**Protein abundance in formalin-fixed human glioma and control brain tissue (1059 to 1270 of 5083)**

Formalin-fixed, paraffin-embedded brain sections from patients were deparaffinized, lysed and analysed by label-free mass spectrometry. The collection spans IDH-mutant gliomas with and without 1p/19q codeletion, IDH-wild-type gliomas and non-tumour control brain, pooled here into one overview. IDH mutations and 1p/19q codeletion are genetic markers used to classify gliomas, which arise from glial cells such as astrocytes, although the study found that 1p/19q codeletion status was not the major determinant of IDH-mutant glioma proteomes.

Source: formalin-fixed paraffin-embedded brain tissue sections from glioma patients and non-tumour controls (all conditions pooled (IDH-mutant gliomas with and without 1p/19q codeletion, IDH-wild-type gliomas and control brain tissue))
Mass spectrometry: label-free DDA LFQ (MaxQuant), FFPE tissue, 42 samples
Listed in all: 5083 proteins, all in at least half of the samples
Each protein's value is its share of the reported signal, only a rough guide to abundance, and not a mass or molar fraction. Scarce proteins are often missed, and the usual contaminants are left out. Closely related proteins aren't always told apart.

rank,gene,share (%),detected in
1059,DNAJA2,0.014,42/42
1060,RAB21,0.014,42/42
1061,ROCK2,0.014,42/42
1062,GNPDA1,0.014,42/42
1063,VPS29,0.014,42/42
1064,PSMD14,0.014,42/42
1065,SDHB,0.014,42/42
1066,GPS1,0.014,42/42
1067,ACOT9,0.014,42/42
1068,NAP1L1,0.014,42/42
1069,ABHD10,0.014,42/42
1070,GIT1,0.014,42/42
1071,SNX1,0.014,42/42
1072,WDR7,0.014,42/42
1073,HIP1R,0.014,42/42
1074,RBM14,0.014,42/42
1075,GPD1,0.014,41/42
1076,YKT6,0.014,42/42
1077,PHF24,0.014,40/42
1078,CTNNA1,0.013,42/42
1079,CHL1,0.013,41/42
1080,PGM3,0.013,42/42
1081,SEC22B,0.013,42/42
1082,COPG1,0.013,42/42
1083,AKR1C1,0.013,42/42
1084,PSMD13,0.013,42/42
1085,SBDS,0.013,42/42
1086,SLC17A7,0.013,39/42
1087,CPNE1,0.013,42/42
1088,CUTA,0.013,42/42
1089,PCCB,0.013,42/42
1090,RPL27,0.013,42/42
1091,NEBL,0.013,42/42
1092,NTM,0.013,41/42
1093,CORO2B,0.013,42/42
1094,PGM2,0.013,42/42
1095,PRPSAP2,0.013,42/42
1096,ABI2,0.013,42/42
1097,HNRNPDL,0.013,42/42
1098,ORM1,0.013,41/42
1099,ECH1,0.013,42/42
1100,MCCC2,0.013,42/42
1101,ACACA,0.013,42/42
1102,DIP2B,0.013,42/42
1103,TTYH1,0.013,41/42
1104,IDH3G,0.013,42/42
1105,RPL9,0.013,42/42
1106,BCAP31,0.013,42/42
1107,RPL23,0.013,42/42
1108,EGFR,0.013,42/42
1109,CORO1B,0.013,42/42
1110,COPS2,0.013,42/42
1111,CTSB,0.013,42/42
1112,BAIAP2,0.013,42/42
1113,SLC25A1,0.013,42/42
1114,GSPT1,0.013,42/42
1115,PPP1R1B,0.013,42/42
1116,DDOST,0.013,42/42
1117,PLXNB1,0.013,42/42
1118,TXNL1,0.013,42/42
1119,PDAP1,0.013,42/42
1120,DTNA,0.013,42/42
1121,CAB39,0.013,42/42
1122,TPR,0.013,42/42
1123,BDH2,0.013,42/42
1124,NDUFA6,0.013,42/42
1125,NDUFV2,0.013,42/42
1126,VAPB,0.013,42/42
1127,ARHGEF2,0.013,42/42
1128,COL4A2,0.013,42/42
1129,MPI,0.013,42/42
1130,TMSB10,0.013,41/42
1131,NDUFA5,0.013,42/42
1132,CBR3,0.013,42/42
1133,POR,0.013,42/42
1134,RPL17,0.013,42/42
1135,VAT1L,0.013,42/42
1136,TPM1,0.013,42/42
1137,STAT3,0.013,42/42
1138,RPS5,0.013,42/42
1139,CHCHD3,0.013,42/42
1140,FDXR,0.013,42/42
1141,GABARAPL2,0.013,42/42
1142,CCAR2,0.013,42/42
1143,TMT1A,0.013,42/42
1144,GLIPR2,0.013,42/42
1145,PDE2A,0.013,42/42
1146,TECR,0.013,42/42
1147,RPL19,0.013,42/42
1148,RPL22,0.012,41/42
1149,TPP2,0.012,42/42
1150,HARS1,0.012,42/42
1151,PITHD1,0.012,42/42
1152,SYNGAP1,0.012,42/42
1153,KHDRBS1,0.012,42/42
1154,SUCLG2,0.012,42/42
1155,STOML2,0.012,42/42
1156,TOLLIP,0.012,42/42
1157,SLC25A13,0.012,42/42
1158,HSPA4L,0.012,42/42
1159,HLA-A,0.012,42/42
1160,SYNGR3,0.012,37/42
1161,PSMA2,0.012,42/42
1162,ANXA11,0.012,42/42
1163,BCAS1,0.012,41/42
1164,SPTBN4,0.012,42/42
1165,DNAJC5,0.012,42/42
1166,VPS13C,0.012,42/42
1167,PDLIM5,0.012,42/42
1168,ENOPH1,0.012,42/42
1169,PREP,0.012,42/42
1170,HIBADH,0.012,42/42
1171,PPP2R5D,0.012,42/42
1172,ANLN,0.012,38/42
1173,MAP1S,0.012,42/42
1174,KARS1,0.012,42/42
1175,HSP90AB2P,0.012,42/42
1176,EPN1,0.012,42/42
1177,SACM1L,0.012,42/42
1178,TBCD,0.012,42/42
1179,CAMK2G,0.012,42/42
1180,PTPN23,0.012,42/42
1181,IQSEC1,0.012,42/42
1182,DDX5,0.012,42/42
1183,PDCD6,0.012,42/42
1184,MPST,0.012,42/42
1185,SLC12A2,0.012,42/42
1186,TACC1,0.012,42/42
1187,GCLC,0.012,42/42
1188,PSME2,0.012,42/42
1189,DCXR,0.012,42/42
1190,APRT,0.012,42/42
1191,LGALS3,0.012,42/42
1192,MTCL3,0.012,42/42
1193,ITGAV,0.012,42/42
1194,RPS17,0.012,42/42
1195,NCOR1,0.012,40/42
1196,EIF3C/EIF3CL,0.012,42/42
1197,DNAJA1,0.012,42/42
1198,SNX2,0.012,42/42
1199,PTGDS,0.012,42/42
1200,STRAP,0.012,42/42
1201,PHPT1,0.012,42/42
1202,DLG2,0.012,42/42
1203,AHSA1,0.012,42/42
1204,NIPSNAP3A,0.012,42/42
1205,ALDH3A2,0.012,42/42
1206,GOLGA3,0.012,42/42
1207,RCN1,0.012,42/42
1208,AGT,0.012,42/42
1209,PRNP,0.012,42/42
1210,RALGAPA2,0.012,39/42
1211,PTGES3,0.012,42/42
1212,TMEM43,0.012,42/42
1213,UBA6,0.011,42/42
1214,EXOC4,0.011,42/42
1215,RPS23,0.011,42/42
1216,ACTN2,0.011,41/42
1217,NEGR1,0.011,39/42
1218,IPO9,0.011,42/42
1219,ANXA4,0.011,42/42
1220,ELAVL1,0.011,42/42
1221,LAMC1,0.011,42/42
1222,RPL13A,0.011,42/42
1223,MAT2B,0.011,42/42
1224,GYG1,0.011,42/42
1225,CIRBP,0.011,42/42
1226,PNPO,0.011,42/42
1227,RPS26/RPS26P11,0.011,42/42
1228,RHOG,0.011,42/42
1229,MLC1,0.011,41/42
1230,RPL35,0.011,42/42
1231,RPL18A,0.011,42/42
1232,TOM1L2,0.011,42/42
1233,TST,0.011,42/42
1234,HDHD2,0.011,42/42
1235,LAMP1,0.011,42/42
1236,RABGAP1,0.011,42/42
1237,GRIA2,0.011,41/42
1238,RTRAF,0.011,42/42
1239,H1-10,0.011,42/42
1240,ENAH,0.011,42/42
1241,CALU,0.011,42/42
1242,NUCB1,0.011,42/42
1243,CDC42BPB,0.011,42/42
1244,FKBP1A,0.011,42/42
1245,RPL21,0.011,42/42
1246,ACAA1,0.011,42/42
1247,PSMD12,0.011,42/42
1248,NDUFB9,0.011,42/42
1249,DPP3,0.011,42/42
1250,RPL35A,0.011,42/42
1251,FIS1,0.011,42/42
1252,LGALS3BP,0.011,42/42
1253,OAT,0.011,42/42
1254,NDRG4,0.011,41/42
1255,PRDX4,0.011,42/42
1256,DYNLRB1,0.011,42/42
1257,EHD1,0.011,42/42
1258,PSMB3,0.011,42/42
1259,RALY,0.011,42/42
1260,EIF3L,0.011,42/42
1261,ELOB,0.011,42/42
1262,MTDH,0.011,42/42
1263,CUL5,0.011,42/42
1264,CPT2,0.011,42/42
1265,SERBP1,0.011,42/42
1266,EIF2S3,0.011,42/42
1267,PMVK,0.011,42/42
1268,COPS3,0.011,42/42
1269,DIABLO,0.011,42/42
1270,FUS,0.011,42/42